# Plasmodium falciparum 2-methoxy-6-polyprenyl-1,4-benzoquinol methylase, mitochondrial (PF3D7_0204900) [O96145]

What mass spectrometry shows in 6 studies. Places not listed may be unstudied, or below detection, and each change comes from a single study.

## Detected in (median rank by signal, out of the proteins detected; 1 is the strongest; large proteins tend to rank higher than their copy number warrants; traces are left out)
- gametocytes	#1100 of 4300 (1 study)
- cultured cells (Plasmodium falciparum with Homo sapiens)	#940 of 2500 (1 study)
- stage V gametocytes	#910 of 2300 (1 study)
- cultured cells	#1400 of 3800 (2 studies, 640 to 2100)
- asexual blood stage (Plasmodium falciparum with Homo sapiens)	#3600 of 5900 (1 study)

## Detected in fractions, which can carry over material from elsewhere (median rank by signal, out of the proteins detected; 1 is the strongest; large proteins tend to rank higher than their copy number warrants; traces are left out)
- gametocytes, 35-45% sucrose fraction	#160 of 1700 (1 study)
- gametocytes, 45-60% sucrose fraction	#190 of 1700 (1 study)

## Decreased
- Plasmodium falciparum gametocytes in cultured human red blood cells | GD1 knockout vs wild type, day 5 | 2-fold (n=5)